XP_020953511.1, 60S ribosomal protein L10a isoform X1, Sus scrofa

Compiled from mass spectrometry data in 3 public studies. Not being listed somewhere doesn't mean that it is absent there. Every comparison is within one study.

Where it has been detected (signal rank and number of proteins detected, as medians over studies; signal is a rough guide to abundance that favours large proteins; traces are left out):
* maxillary alveolar bone | rank 140 of 430 (1 study)
* skeletal muscle (upper arm) | rank 360 of 1600 (1 study)
* skeletal muscle (thigh) | rank 390 of 1700 (1 study)
* mandibular alveolar bone | rank 220 of 400 (1 study)
* skeletal muscle | rank 530 of 1800 (2 studies, 440 to 610)
* heart | rank 600 of 1700 (1 study)
* biceps femoris muscle | rank 550 of 910 (1 study)
* triceps brachii muscle | rank 570 of 950 (1 study)